# 2-Ketogulonic acid

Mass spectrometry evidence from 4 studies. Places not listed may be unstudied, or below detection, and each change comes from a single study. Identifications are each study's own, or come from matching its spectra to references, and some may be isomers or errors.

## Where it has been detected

• blood serum (Mus musculus) — 2 studies
• cecal contents (Mus musculus) — 1 study
• cecal contents (Mus musculus with Clostridioides difficile) — 1 study
• blood plasma (Rattus norvegicus) — 1 study

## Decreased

• 30 h after C. difficile challenge vs before challenge — cecal content of cefoperazone-treated adult C57BL/6 mice — 5.2-fold (n=7)